Title: Metabolites identified in Pu-erh dark tea leaves (Camellia sinensis)

Pu-erh is a dark tea from Yunnan made from large-leaf tea. It is either aged slowly or fermented quickly by microbes in piles. Compounds were identified by matching LC-MS/MS spectra to libraries, using samples from different producers and storage times.

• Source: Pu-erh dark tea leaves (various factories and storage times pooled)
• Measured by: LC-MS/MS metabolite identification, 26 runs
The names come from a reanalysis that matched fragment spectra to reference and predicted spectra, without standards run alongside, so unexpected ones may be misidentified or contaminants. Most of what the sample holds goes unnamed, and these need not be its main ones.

name,runs identified in
Gallic acid,26/26
Glycerophosphocholine,26/26
Quinic acid,26/26
Thymine,26/26
Guanine,25/26
4-Guanidinobutanoic acid,24/26
Epicatechin,10/26
Uracil,9/26
Aspartic acid,7/26
pyroGlu-Pro,5/26
Arginine,4/26
Dihydroactinidiolide,4/26
Tryptophan,4/26
"1,3,7-Trimethyluric acid",2/26
Teadenol A,2/26

1,3,7-Trimethyluric acid was identified in a couple of runs. It is an oxidation product of caffeine and has been linked to microbial fermentation in pu-erh. Teadenol A, a catechin-derived compound formed during fungal fermentation of tea leaves, also points to microbial processing.